# Alpha-1-antitrypsin (A0A024R6I7_HUMAN) (A0A024R6I7), Homo sapiens

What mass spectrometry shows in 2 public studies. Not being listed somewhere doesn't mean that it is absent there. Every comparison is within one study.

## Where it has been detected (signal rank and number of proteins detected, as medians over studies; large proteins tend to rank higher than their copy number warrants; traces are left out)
* seminal plasma; no. 17 of 780 (1 study)
* semen; no. 28 of 1800 (1 study)
* tooth dentine; no. 26 of 120 (1 study)